## Xenopus laevis XELAEV_18037805mg – 40S ribosomal protein S9

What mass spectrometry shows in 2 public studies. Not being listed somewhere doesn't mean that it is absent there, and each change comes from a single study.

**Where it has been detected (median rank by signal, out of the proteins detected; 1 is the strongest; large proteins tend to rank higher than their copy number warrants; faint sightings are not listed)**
* oocytes [#94 of 5100 (1 study)]
* D11 blastomere [#58 of 430 (1 study)]

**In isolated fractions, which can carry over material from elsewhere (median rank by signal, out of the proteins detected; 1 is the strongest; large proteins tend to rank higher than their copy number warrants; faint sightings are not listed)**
* D11 blastomere, aspirated subcellular portion [#94 of 1200 (1 study)]